Mus musculus Ubiquitin carboxyl-terminal hydrolase 21 (Usp21)

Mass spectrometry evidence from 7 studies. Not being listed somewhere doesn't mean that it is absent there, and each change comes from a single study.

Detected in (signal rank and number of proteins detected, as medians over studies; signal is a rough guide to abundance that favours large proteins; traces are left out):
γδT17 cells — #3100 of 6100 (1 study)
adipose tissue — #3500 of 6500 (1 study)
hippocampal neurons — #5300 of 8000 (1 study)
hepatoma cells — #5500 of 8600 (1 study)

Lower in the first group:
smooth muscle Srf knockout vs Cre-negative control, in whole aorta of Srf-floxed mice treated with tamoxifen: 2.1x (n=6)
4 weeks vs 1 week of age, in kidney of C57BL/6J mice: 2.1x (n=10)

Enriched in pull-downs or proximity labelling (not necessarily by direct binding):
PSD95 intrabody-TurboID vs control TurboID, wild-type mice, 1 month, in biotinylated proteins captured from hippocampal CA1 pyramidal neurons of mice: 5.9x (n=4)
PSD95 intrabody-TurboID vs control TurboID, AppNL-G-F mice, 1 month, in biotinylated proteins captured from hippocampal CA1 pyramidal neurons of mice: 4.9x (n=4)
PSD95 intrabody-TurboID vs control TurboID, AppNL-G-F mice, 6 months, in biotinylated proteins captured from hippocampal CA1 pyramidal neurons of mice: 3.1x (n=4)
PSD95-TurboID in stratum oriens vs control TurboID, in biotinylated proteins captured from hippocampal CA1 of mice: 3x (n=4); this study has 2 more such comparisons